pilF (Type IV pilus assembly protein PilF) in Pseudomonas aeruginosa [Q9HXJ2]

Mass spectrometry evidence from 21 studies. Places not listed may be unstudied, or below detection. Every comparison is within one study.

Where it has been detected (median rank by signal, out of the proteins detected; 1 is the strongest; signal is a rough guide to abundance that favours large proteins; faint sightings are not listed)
• cultured cells [#590 of 2700 (16 studies, middle half 480 to 1000)]
• cultured cells (Pseudomonas aeruginosa with Pseudomonas phage phiKZ) [#660 of 3000 (2 studies, 400 to 930)]
• cultured cells (Pseudomonas aeruginosa with Pseudomonas phage WCHPA-P1) [#710 of 3400 (1 study)]
• intracellular in epithelial cells (Pseudomonas aeruginosa with Homo sapiens) [#1100 of 4200 (1 study)]

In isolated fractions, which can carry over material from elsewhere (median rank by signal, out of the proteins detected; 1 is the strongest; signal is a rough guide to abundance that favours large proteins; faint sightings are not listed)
• cultured cells, extracellular vesicles [#190 of 1500 (2 studies, 180 to 200)]
• cultured cells, membranes [#560 of 3600 (1 study)]

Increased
• carbenicillin (4 h) vs untreated 4 h control [Pseudomonas aeruginosa clinical isolate LESB58 grown in cation-adjusted Mueller-Hinton broth]: 1.8x (n=4)
• nutrient-replete growth vs 48 h nitrogen starvation [Pseudomonas aeruginosa UCBPP-PA14 cells in MOPS minimal medium]: 3.3x (n=4)

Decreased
• 24 h carbon starvation (after nitrogen starvation) vs 48 h nitrogen starvation [Pseudomonas aeruginosa UCBPP-PA14 cells in MOPS minimal medium]: 2.2x (n=4)